GYG1, glycogenin glucosyltransferase in Equus caballus

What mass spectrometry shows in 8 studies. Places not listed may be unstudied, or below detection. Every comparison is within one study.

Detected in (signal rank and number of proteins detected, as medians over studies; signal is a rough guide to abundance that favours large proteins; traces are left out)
  left ventricle; #350 of 3600 (2 studies, 280 to 420)
  left atrium; #320 of 3100 (3 studies, 160 to 370)
  right atrium; #400 of 3900 (2 studies, 340 to 460)
  right ventricle; #460 of 4600 (1 study)
  endometrium; #520 of 2000 (1 study)
  dental pulp; #500 of 880 (1 study)
  myofibroblasts; #1100 of 3200 (1 study)
  deep digital flexor tendon; #1300 of 3900 (1 study)
  superficial digital flexor tendon; #1400 of 4600 (1 study)
  articular cartilage; #1200 of 3000 (1 study)
  common digital extensor tendon; #1500 of 3800 (1 study)